Title: Probable transcriptional regulator (PA1504) in Pseudomonas aeruginosa

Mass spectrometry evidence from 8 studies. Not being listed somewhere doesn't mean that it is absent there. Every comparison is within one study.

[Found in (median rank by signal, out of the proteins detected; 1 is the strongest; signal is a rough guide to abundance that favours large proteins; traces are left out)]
cultured cells (Pseudomonas aeruginosa with Pseudomonas phage WCHPA-P1) | rank 1500 of 3400 (1 study)
cultured cells (Pseudomonas aeruginosa with Pseudomonas phage phiKZ) | rank 1700 of 3000 (2 studies, 1600 to 1700)
cultured cells | rank 1800 of 3500 (6 studies, 1300 to 2700)